PTGES3, Prostaglandin E synthase 3 in Homo sapiens (entries 1 to 241 of 1209)

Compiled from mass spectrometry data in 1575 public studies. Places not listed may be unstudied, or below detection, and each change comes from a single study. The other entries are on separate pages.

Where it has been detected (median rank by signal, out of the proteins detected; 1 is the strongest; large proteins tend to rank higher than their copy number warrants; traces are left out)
- QBI-293 cells	no. 35 of 7000 (1 study)
- H1299 cells	no. 42 of 7300 (3 studies, 39 to 890)
- OV81.2 cells	no. 43 of 7200 (1 study)
- NCI-H929 cells	no. 79 of 8500 (1 study)
- telencephalic organoids	no. 72 of 5900 (1 study)
- brain endothelial cells	no. 91 of 8500 (1 study)
- HEK293A cells	no. 68 of 4400 (1 study)
- OPM-2 cells	no. 93 of 8100 (1 study)
- NLF cells	no. 62 of 3600 (1 study)
- colon cancer cells	no. 83 of 6100 (1 study)
- IMR-32 cells	no. 60 of 3200 (1 study)
- lung endothelial cells	no. 100 of 8500 (1 study)
- A549-ACE2 cells (Homo sapiens with Severe acute respiratory syndrome-related coronavirus)	no. 83 of 5700 (1 study)
- kidney endothelial cells	no. 110 of 8500 (1 study)
- SU-DIPGXIII cells	no. 62 of 2600 (1 study)
- H441 cells	no. 110 of 7600 (3 studies, 58 to 740)
- liver endothelial cells	no. 130 of 8400 (1 study)
- kidney perfusate	no. 25 of 310 (1 study)
- OVSAHO cells	no. 100 of 5000 (1 study)
- pancreatic cancer cell lines	no. 87 of 3500 (1 study)
- HCC1937 cells	no. 94 of 4100 (1 study)
- HEK293T cells (Homo sapiens with Severe acute respiratory syndrome coronavirus 2)	no. 110 of 5200 (1 study)
- cardiac endothelial cells	no. 140 of 8400 (1 study)
- colorectal cancer organoids	no. 100 of 4600 (4 studies, 35 to 1000)
- hESC-derived organoids	no. 130 of 7200 (1 study)
- iPSC-derived midbrain dopaminergic neurons	no. 120 of 6800 (2 studies, 70 to 180)
- brain organoids (Homo sapiens with Oropouche virus)	no. 110 of 5200 (1 study)
- HEK293 Flp-In cells	no. 140 of 8400 (1 study)
- blood outgrowth endothelial cells	no. 140 of 8300 (1 study)
- NBL-S cells	no. 97 of 3900 (1 study)
- JeKo-1 cells	no. 120 of 5500 (1 study)
- double-positive cells	no. 120 of 5800 (1 study)
- Panc 10.05 cells	no. 120 of 5500 (1 study)
- HEL cells	no. 120 of 5500 (1 study)
- ES-2 cells	no. 110 of 4800 (1 study)
- trophectoderm-like cells	no. 150 of 8600 (1 study)
- Panc-1 cells	no. 130 of 5600 (8 studies, middle half 94 to 190)
- leukemic stem/progenitor cells	no. 150 of 7800 (1 study)
- JSQ-3 cells	no. 98 of 3300 (1 study)
- MDA-MB-415 cells	no. 110 of 4000 (1 study)
- LP-1 cells	no. 160 of 8100 (1 study)
- patient-derived glioblastoma cells	no. 110 of 4100 (1 study)
- LS174T cells	no. 120 of 4700 (2 studies, 40 to 200)
- neurons	no. 140 of 5800 (1 study)
- differentiated neurons	no. 100 of 3200 (1 study)
- Flp-In 293 cells	no. 160 of 7700 (1 study)
- HUVEC-CS cells	no. 140 of 5900 (1 study)
- SQ20B cells	no. 110 of 3200 (1 study)
- A2780 cells	no. 150 of 6100 (4 studies, 83 to 790)
- NT2-D1 cells	no. 130 of 4800 (1 study)
- EBC-1 cells	no. 140 of 5000 (2 studies, 120 to 150)
- DU145 cells	no. 150 of 6200 (2 studies, 75 to 230)
- HD-MB03 cells	no. 130 of 4300 (2 studies, 61 to 200)
- endothelial colony forming cells	no. 180 of 8300 (1 study)
- CaOV3 cells	no. 140 of 5000 (1 study)
- NIH:OVCAR-3 cells	no. 140 of 4900 (1 study)
- mature monocyte-derived dendritic cells	no. 130 of 3800 (1 study)
- PANC-1 and stellate cell co-culture	no. 97 of 2200 (1 study)
- NCI-H660 cells	no. 200 of 9500 (1 study)
- JHOC-5 cells	no. 170 of 6900 (2 studies, 110 to 240)
- IGROV1 cells	no. 150 of 5200 (1 study)
- HK-2 cells	no. 140 of 4600 (2 studies, 130 to 160)
- DAOY cells	no. 170 of 5900 (2 studies, 66 to 260)
- OVCAR-8 cells	no. 170 of 6000 (3 studies, 44 to 310)
- mobilized peripheral blood CD34+ cells	no. 200 of 8300 (1 study)
- QH cells	no. 130 of 3500 (1 study)
- MM.1S cells	no. 170 of 5600 (8 studies, middle half 91 to 280)
- skin-derived mast cells	no. 140 of 4100 (1 study)
- neural stem cells	no. 210 of 8400 (2 studies, 180 to 240)
- ML-2 cells	no. 180 of 5800 (1 study)
- lymphoma cell lines	no. 220 of 9100 (1 study)
- iPSC-derived midbrain progenitor cells	no. 190 of 6700 (1 study)
- H1975 cells	no. 130 of 3000 (1 study)
- OMM2.5 cells	no. 140 of 3400 (1 study)
- H460 cells	no. 170 of 4800 (2 studies, 100 to 240)
- hTERT RPE-1 cells	no. 210 of 7100 (3 studies, 110 to 710)
- neuroepithelial stem cells	no. 140 of 3200 (1 study)
- Jurkat cells	no. 170 of 5000 (20 studies, middle half 90 to 210)
- blastocyst	no. 190 of 5800 (1 study)
- gastric cancer cell lines	no. 220 of 7500 (1 study)
- mature monocyte-derived dendritic cells (Homo sapiens with human herpesvirus 2)	no. 160 of 3800 (1 study)
- NB4 cells	no. 180 of 4900 (2 studies)
- PC-3 and PC-3M cells	no. 130 of 2600 (1 study)
- LS1034 cells	no. 230 of 7900 (1 study)
- Flp-In T-REx 293 cells	no. 240 of 8300 (1 study)
- monocyte-derived mature dendritic cells	no. 160 of 3900 (1 study)
- LS180 cells	no. 280 of 11000 (1 study)
- iPSC-derived neurons	no. 220 of 6800 (6 studies, 190 to 720)
- OCI-AML2 cells	no. 200 of 5200 (2 studies, 110 to 280)
- ACHN cells	no. 160 of 3400 (1 study)
- lung microvascular endothelial cells	no. 180 of 4600 (1 study)
- iPSC-derived dopaminergic neurons	no. 250 of 8800 (1 study)
- PL45 cells	no. 140 of 2500 (1 study)
- monocyte-derived mature dendritic cells (Homo sapiens with Human alphaherpesvirus 2)	no. 170 of 3900 (1 study)
- SK-N-BE(2)-C cells	no. 190 of 4700 (1 study)
- 2-cell embryo	no. 220 of 6100 (1 study)
- RPMI-8226 cells	no. 190 of 4900 (3 studies, 160 to 400)
- AGS cells	no. 200 of 5300 (3 studies, 180 to 260)
- DLD-1 cells	no. 170 of 3800 (9 studies, middle half 150 to 290)
- ALL-SIL cells	no. 160 of 3300 (1 study)
- HPAF-II cells	no. 170 of 3800 (2 studies, 140 to 200)
- HEK293 cells	no. 210 of 5400 (53 studies, middle half 120 to 360)
- KM12SM cells	no. 230 of 6700 (1 study)
- Ewing sarcoma cells	no. 240 of 7300 (1 study)
- OCI-AML3 cells	no. 190 of 4300 (3 studies, 160 to 380)
- prostate cancer organoids	no. 250 of 7100 (1 study)
- glioma stem cells	no. 250 of 7000 (3 studies, 140 to 840)
- BEAS-2B cells	no. 150 of 2500 (3 studies, 53 to 390)
- neural progenitor cells	no. 220 of 5700 (5 studies, 95 to 320)
- MFM223 and MDA-MB-231 cells	no. 250 of 6900 (1 study)
- kidney organoids	no. 180 of 3800 (2 studies)
- KMS-34 cells	no. 200 of 4700 (1 study)
- epithelial cells	no. 160 of 2900 (1 study)
- KARPAS-45 cells	no. 170 of 3400 (1 study)
- K562 cells	no. 230 of 5900 (24 studies, middle half 150 to 480)
- EOL-1 cells	no. 230 of 5900 (1 study)
- pluripotent stem cells	no. 230 of 5600 (1 study)
- AsPC-1 cells	no. 190 of 4000 (3 studies, 120 to 210)
- NCI-H2030 cells	no. 230 of 5600 (2 studies, 180 to 280)
- cholangiocytes	no. 270 of 7500 (1 study)
- Caki-2 cells	no. 140 of 2100 (2 studies)
- LM3 cells	no. 230 of 5300 (1 study)
- BxPC-3 cells	no. 170 of 2800 (4 studies, 140 to 190)
- monocyte-derived mature dendritic cells (Homo sapiens with Human alphaherpesvirus 1)	no. 200 of 3900 (1 study)
- jejunal enteroids	no. 260 of 6700 (1 study)
- SK-BR-3 cells	no. 240 of 5600 (3 studies, 61 to 650)
- SK-MEL-2 cells	no. 260 of 6600 (1 study)
- RS4;11 cells	no. 250 of 5800 (1 study)
- A375 cells	no. 240 of 5600 (16 studies, middle half 200 to 400)
- ME-1 cells	no. 250 of 5800 (1 study)
- Ramos cells	no. 220 of 4500 (5 studies, 100 to 600)
- A549-ACE2 cells (Homo sapiens with Severe acute respiratory syndrome coronavirus 2)	no. 250 of 5700 (3 studies, 93 to 2100)
- PLB-985 cells	no. 250 of 5900 (1 study)
- A549-ACE2 cells	no. 250 of 5700 (3 studies, 95 to 2100)
- BeWo b30 cells	no. 210 of 4000 (1 study)
- aortic endothelial cells	no. 260 of 6100 (2 studies, 92 to 430)
- CCRF-CEM cells	no. 200 of 3600 (1 study)
- OE33 cells	no. 220 of 4600 (2 studies, 120 to 330)
- HPDE cells	no. 170 of 2500 (1 study)
- MUTZ-3 cells	no. 220 of 4200 (1 study)
- MM6 cells	no. 260 of 5900 (1 study)
- Huh-7 Lunet cells	no. 180 of 2700 (1 study)
- Huh7 cells (Homo sapiens with Dengue virus)	no. 140 of 1800 (1 study)
- cultured cancer cells	no. 310 of 8300 (1 study)
- LUHMES cells	no. 230 of 4700 (2 studies, 73 to 400)
- SW480 cells	no. 280 of 6500 (9 studies, middle half 190 to 480)
- BE(2)-C cells	no. 250 of 5400 (2 studies, 64 to 440)
- Merkel cell carcinoma xenograft tumor (Homo sapiens with Mus musculus)	no. 360 of 11000 (1 study)
- HMEC-1 cells	no. 200 of 3300 (1 study)
- UT-7 cells	no. 260 of 5900 (1 study)
- mature monocyte-derived dendritic cells (Homo sapiens with human herpesvirus 1)	no. 210 of 3800 (1 study)
- intermediate monocytes	no. 220 of 4100 (1 study)
- OCI cells	no. 190 of 2900 (1 study)
- choroid plexus organoids	no. 280 of 6300 (1 study)
- HAP1 cells	no. 290 of 7000 (12 studies, middle half 170 to 890)
- KURAMOCHI cells	no. 250 of 5100 (1 study)
- SK-N-BE(2) cells	no. 280 of 6600 (2 studies, 250 to 310)
- coronary artery endothelial cells	no. 220 of 3900 (4 studies, 93 to 1100)
- A375R cells	no. 260 of 5600 (1 study)
- LPS141 cells	no. 290 of 6600 (1 study)
- MEG-01 cells	no. 300 of 7300 (2 studies, 260 to 350)
- P12-ICHIKAWA cells	no. 210 of 3300 (1 study)
- Ishikawa cells	no. 260 of 5400 (2 studies, 120 to 400)
- Huh7 cells (Homo sapiens with Poliovirus)	no. 150 of 1800 (1 study)
- LN-18 cells	no. 170 of 2300 (1 study)
- iPSC-derived neural stem cells (Homo sapiens with Dengue virus)	no. 140 of 1500 (1 study)
- JJN-3 cells	no. 330 of 8400 (1 study)
- AMO-1 cells	no. 230 of 3900 (2 studies, 160 to 300)
- HEL92.1.7 cells	no. 280 of 5800 (1 study)
- Mono-Mac-6 cells	no. 290 of 6000 (1 study)
- MKL-1 cells (Homo sapiens with Merkel cell polyomavirus)	no. 230 of 3900 (1 study)
- HMy2.C1R cells	no. 330 of 7700 (1 study)
- Kasumi-1 cells	no. 250 of 4500 (3 studies, 150 to 270)
- HFF-1 cells (Homo sapiens with Monkeypox virus)	no. 210 of 3000 (1 study)
- iPSC-derived neural stem cells	no. 140 of 1500 (1 study)
- HEK293T cells	no. 260 of 4900 (49 studies, middle half 150 to 450)
- iPSC-derived neural stem cells (Homo sapiens with Zika virus)	no. 140 of 1500 (1 study)
- H1944 cells	no. 200 of 2700 (1 study)
- rectal cancer	no. 240 of 4000 (1 study)
- placenta barrier model	no. 320 of 7000 (1 study)
- OECM-1 cells	no. 310 of 6700 (1 study)
- pancreatic cancer cells	no. 300 of 6300 (3 studies, 42 to 2100)
- Huh7 xenograft tumor (Homo sapiens with Mus musculus)	no. 250 of 4400 (1 study)
- MV4-11 cells	no. 300 of 6300 (6 studies, 62 to 2400)
- prostate cancer cells	no. 320 of 7100 (3 studies, 240 to 960)
- RCC4 cells	no. 310 of 6300 (1 study)
- induced pluripotent stem cells	no. 320 of 7000 (20 studies, middle half 210 to 660)
- SH-SY5Y cells	no. 330 of 7100 (16 studies, middle half 180 to 480)
- SW48 cells	no. 230 of 3400 (1 study)
- HGEK-16 gingival keratinocytes (Homo sapiens with Aggregatibacter aphrophilus)	no. 230 of 3300 (1 study)
- head and neck squamous cell carcinoma tumor	no. 380 of 9200 (1 study)
- LOUCY cells	no. 240 of 3600 (1 study)
- gingival fibroblasts (Homo sapiens with Human alphaherpesvirus 1)	no. 280 of 5200 (1 study)
- SUIT-2 cells	no. 190 of 2300 (2 studies, 180 to 200)
- HCT116 cells	no. 280 of 5100 (34 studies, middle half 200 to 560)
- peripheral blood leukocytes	no. 250 of 4100 (1 study)
- A431 cells	no. 310 of 6200 (4 studies, 42 to 330)
- intestinal organoid monolayers (Homo sapiens with microbial community)	no. 320 of 6300 (1 study)
- bone marrow leukemic blasts	no. 190 of 2200 (1 study)
- Huh7 cells (Homo sapiens with Zika virus)	no. 170 of 1800 (1 study)
- SIG-M5 cells	no. 310 of 5800 (1 study)
- KM12C cells	no. 330 of 6800 (1 study)
- C1R cells	no. 190 of 2200 (1 study)
- ECRF24 cells	no. 230 of 3300 (1 study)
- THP-1 cells	no. 280 of 4600 (18 studies, middle half 210 to 370)
- AML cells	no. 310 of 5800 (4 studies, 100 to 1000)
- PL-21 cells	no. 310 of 5700 (1 study)
- VL-17A cells	no. 320 of 6100 (1 study)
- HGEK-16 gingival keratinocytes (Homo sapiens with Aggregatibacter aphrophilus with Aggregatibacter actinomycetemcomitans)	no. 240 of 3300 (1 study)
- HSB-2 cells	no. 240 of 3300 (1 study)
- tumor pericytes	no. 310 of 5600 (1 study)
- PeTa cells	no. 250 of 3700 (1 study)
- OCI-AML5 cells	no. 320 of 5900 (1 study)
- germinal vesicle oocytes	no. 320 of 6000 (1 study)
- PEER cells	no. 240 of 3400 (1 study)
- brain microvascular endothelial cells	no. 290 of 4900 (5 studies, 260 to 410)
- chronic lymphocytic leukemia cells	no. 260 of 3800 (3 studies, 240 to 560)
- 2102Ep cells	no. 240 of 3200 (1 study)
- HSC-6 cells	no. 240 of 3200 (1 study)
- MCF10A cells	no. 280 of 4500 (10 studies, middle half 200 to 570)
- NCH82 cells	no. 220 of 2600 (1 study)
- HepG2 cells	no. 320 of 5700 (22 studies, middle half 200 to 480)
- KCNR cells	no. 400 of 8700 (1 study)
- RD cells	no. 380 of 7700 (2 studies, 350 to 410)
- H1688 cells	no. 200 of 2200 (1 study)
- OV231 cells	no. 360 of 7200 (1 study)
- SK-N-BE(2) cells (Homo sapiens with Human alphaherpesvirus 3)	no. 320 of 5600 (1 study)
- HFF-1 cells	no. 300 of 4700 (4 studies, 180 to 1300)
- WaGa cells (Homo sapiens with Merkel cell polyomavirus)	no. 280 of 4200 (1 study)
- OVCAR-3 cells	no. 370 of 7300 (3 studies, 270 to 1000)
- MAST109 cells	no. 410 of 8700 (1 study)
- metastatic pancreatic ductal adenocarcinoma tumor	no. 370 of 7000 (1 study)
- MOLT-16 cells	no. 260 of 3400 (1 study)
- MIA PaCa-2 cells	no. 320 of 5100 (13 studies, middle half 200 to 390)
- HUVEC	no. 350 of 6300 (6 studies, 94 to 610)
- induced hepatocytes	no. 340 of 5900 (1 study)
- UM-UC-3 cells	no. 290 of 4100 (2 studies, 210 to 360)
- CHLA-266 cells	no. 230 of 2700 (1 study)
- KG-1 cells	no. 350 of 6000 (1 study)
- LX-2 cells	no. 390 of 7300 (2 studies, 170 to 610)
- bone marrow mesenchymal progenitor cells	no. 270 of 3500 (1 study)